== Caenorhabditis elegans pycr-4 Putative pyrroline-5-carboxylate reductase 4 ==

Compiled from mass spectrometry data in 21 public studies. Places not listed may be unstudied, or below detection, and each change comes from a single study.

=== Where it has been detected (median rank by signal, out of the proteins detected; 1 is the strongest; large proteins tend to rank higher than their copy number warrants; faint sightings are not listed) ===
- whole body — rank 1900 of 5200 (6 studies, 680 to 2300)
- larva — rank 1700 of 3300 (1 study)
- L4 larva — rank 2500 of 6000 (1 study)
- whole animal — rank 2400 of 5000 (3 studies, 2100 to 3300)
- gonad — rank 1700 of 2500 (1 study)
- whole organism — rank 2400 of 4500 (5 studies, 2000 to 2900)
- gravid adult — rank 2200 of 3400 (1 study)
- young adult — rank 3300 of 5200 (2 studies, 3200 to 3300)

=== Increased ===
- whole adult Caenorhabditis elegans npr-8 mutant worms; Pseudomonas aeruginosa PA14 infection vs E. coli OP50 in npr-8 mutant worms: 5.8x (n=5)
- young adult Caenorhabditis elegans worms; vhl-1(ok161) mutant vs wild type: 2.3x (n=3)
- 1-day-old adult Caenorhabditis elegans wild-type worms; cisplatin (300 ug/ml, 6 h) vs untreated: 1.5x (n=4)

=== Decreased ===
- insoluble protein aggregates from Caenorhabditis elegans; day 6 vs day 0, wild type: 3.7x (n=3)
- whole adult C. elegans worms; day 15 vs day 1 of adulthood, wild type: 1.6x (n=4)
- whole adult Caenorhabditis elegans worms fed E. coli HT115; adult day 12 vs adult day 2, both control RNAi: 1.6x (n=5)